## FAR1 (Cyclin-dependent kinase inhibitor FAR1), Saccharomyces cerevisiae [P21268]

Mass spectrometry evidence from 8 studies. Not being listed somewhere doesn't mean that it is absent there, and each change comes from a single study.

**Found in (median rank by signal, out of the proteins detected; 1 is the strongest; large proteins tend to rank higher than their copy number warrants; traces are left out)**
- cultured cells  rank 2800 of 4500 (3 studies, 2000 to 3000)

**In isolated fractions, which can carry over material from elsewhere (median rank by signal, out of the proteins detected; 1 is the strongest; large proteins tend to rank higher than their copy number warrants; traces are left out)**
- cultured cells, chromatin  rank 480 of 4300 (2 studies, 360 to 600)

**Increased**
- Saccharomyces cerevisiae chemostat cultures at dilution rate 0.2 per hour | nitrogen limitation (C/N 30) vs carbon limitation | 1.8× (n=2)
- Saccharomyces cerevisiae chemostat cultures at dilution rate 0.2 per hour | nitrogen limitation (C/N 50) vs carbon limitation | 1.9× (n=2)
- Saccharomyces cerevisiae cells | 30 min recovery vs YPE growth, wild type | 6.4× (n=3)
- Saccharomyces cerevisiae cells | 2 h recovery vs YPE growth, wild type | 4.8× (n=3)

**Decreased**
- chromatin fraction of alpha-factor G1-arrested Saccharomyces cerevisiae cells | Zeocin vs untreated, in wild-type cells | 2.5× (n=3)
- Saccharomyces cerevisiae BY4741 cells | 2 h glycerol at 37°C vs glucose, wild type | quantified only in WT glucose (n=4)
- clarified lysate of Saccharomyces cerevisiae BY4742 cells from log-phase culture | desiccated and rehydrated soluble fraction vs total lysate | 1.7× (n=3)

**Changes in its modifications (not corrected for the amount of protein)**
- S114 phosphorylation (P21268): Saccharomyces cerevisiae cells grown in synthetic dextrose complete medium | rapamycin for 1 h vs untreated, in npr1 deletion cells | 2× lower (n=3)
- S114 phosphorylation (P21268): Saccharomyces cerevisiae wild-type cells grown in synthetic dextrose complete medium | nitrogen starvation vs exponential growth, wild type | 1.7× lower (n=6)
- S134 phosphorylation (P21268): Saccharomyces cerevisiae cells grown in synthetic dextrose complete medium | rapamycin for 1 h vs untreated, in npr1 deletion cells | 2.6× lower (n=3)
- S134 phosphorylation (P21268): Saccharomyces cerevisiae wild-type cells grown in synthetic dextrose complete medium | nitrogen starvation vs exponential growth, wild type | 1.8× lower (n=6)
- S174 phosphorylation (P21268): Saccharomyces cerevisiae cells grown in synthetic dextrose complete medium | rapamycin for 1 h vs untreated, in npr1 deletion cells | 1.5× lower (n=3)
- S190 phosphorylation (P21268): Saccharomyces cerevisiae wild-type cells grown in synthetic dextrose complete medium | nitrogen starvation vs exponential growth, wild type | 2.2× lower (n=6)
- S193 phosphorylation (P21268): Saccharomyces cerevisiae wild-type cells grown in synthetic dextrose complete medium | nitrogen starvation vs exponential growth, wild type | 1.5× lower (n=6)
- S297 phosphorylation (P21268): Saccharomyces cerevisiae cells grown in synthetic dextrose complete medium | rapamycin for 1 h vs untreated, in npr1 deletion cells | 1.8× lower (n=3)
- S297 phosphorylation (P21268): Saccharomyces cerevisiae wild-type cells grown in synthetic dextrose complete medium | nitrogen starvation vs exponential growth, wild type | 1.6× lower (n=6)
- S318 phosphorylation (P21268): Saccharomyces cerevisiae cells grown in synthetic dextrose complete medium | rapamycin for 1 h vs untreated, in npr1 deletion cells | 1.9× lower (n=3)
- S361 phosphorylation (P21268): Saccharomyces cerevisiae cells grown in synthetic dextrose complete medium | rapamycin for 1 h vs untreated, in npr1 deletion cells | 1.6× lower (n=3)
- S361 phosphorylation (P21268): Saccharomyces cerevisiae wild-type cells grown in synthetic dextrose complete medium | nitrogen starvation vs exponential growth, wild type | 1.6× lower (n=6)
- S91 phosphorylation (P21268): Saccharomyces cerevisiae wild-type cells grown in synthetic dextrose complete medium | nitrogen starvation vs exponential growth, wild type | 2.8× lower (n=6)
- S98 phosphorylation (P21268): Saccharomyces cerevisiae cells grown in synthetic dextrose complete medium | rapamycin for 1 h vs untreated, in npr1 deletion cells | 1.7× lower (n=3)
- S98 phosphorylation (P21268): Saccharomyces cerevisiae wild-type cells grown in synthetic dextrose complete medium | nitrogen starvation vs exponential growth, wild type | 3.8× lower (n=6)
- T299 phosphorylation (P21268): Saccharomyces cerevisiae wild-type cells grown in synthetic dextrose complete medium | nitrogen starvation vs exponential growth, wild type | 4.5× lower (n=6)
- T306 phosphorylation (P21268): Saccharomyces cerevisiae wild-type cells grown in synthetic dextrose complete medium | nitrogen starvation vs exponential growth, wild type | 3.5× lower (n=6)
- T324 phosphorylation (P21268): Saccharomyces cerevisiae wild-type cells grown in synthetic dextrose complete medium | nitrogen starvation vs exponential growth, wild type | 2.7× lower (n=6)